== Oryza sativa Os06g0305200 (Os06g0305200 protein) ==

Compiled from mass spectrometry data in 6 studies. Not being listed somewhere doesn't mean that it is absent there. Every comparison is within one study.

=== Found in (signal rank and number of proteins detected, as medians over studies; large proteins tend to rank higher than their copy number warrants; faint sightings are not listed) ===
• cultured cells: #420 of 1900 (1 study)
• leaf: #1800 of 7500 (3 studies, 700 to 2200)
• seedling: #1400 of 4200 (1 study)
• seed: #2200 of 6000 (1 study)
• shoot (Oryza sativa with Rhizoctonia solani): #1900 of 4300 (1 study)
• shoot: #2000 of 4300 (1 study)